# Signal peptidase complex subunit 3 (SPCS3) in Canis lupus [F1PXY0]

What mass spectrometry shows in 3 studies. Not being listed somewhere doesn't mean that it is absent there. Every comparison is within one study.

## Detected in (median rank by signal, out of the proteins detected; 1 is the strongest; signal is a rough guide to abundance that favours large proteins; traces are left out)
- endothelial colony-forming cells: no. 1300 of 7200 (1 study)

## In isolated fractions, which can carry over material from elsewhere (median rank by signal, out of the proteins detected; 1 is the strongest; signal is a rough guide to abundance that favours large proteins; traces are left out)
- distal colon, mucus: no. 760 of 3600 (1 study)
- jejunum, mucus: no. 920 of 3500 (1 study)
- proximal colon, mucus: no. 890 of 3200 (1 study)
- ileum, mucus: no. 900 of 3100 (1 study)

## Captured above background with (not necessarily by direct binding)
- claudin 1 pull-down vs GFP alone [anti-GFP pull-downs from MDCK-C7 cells expressing tagged human claudins or GFP]: 2.5-fold (n=4)
- claudin 18.1 pull-down vs GFP alone [anti-GFP pull-downs from MDCK-C7 cells expressing tagged human claudins or GFP]: 3-fold (n=4)
- claudin 18.2 pull-down vs GFP alone [anti-GFP pull-downs from MDCK-C7 cells expressing tagged human claudins or GFP]: 2.3-fold (n=4)
- claudin 9 pull-down vs GFP alone [anti-GFP pull-downs from MDCK-C7 cells expressing tagged human claudins or GFP]: 2.4-fold (n=4)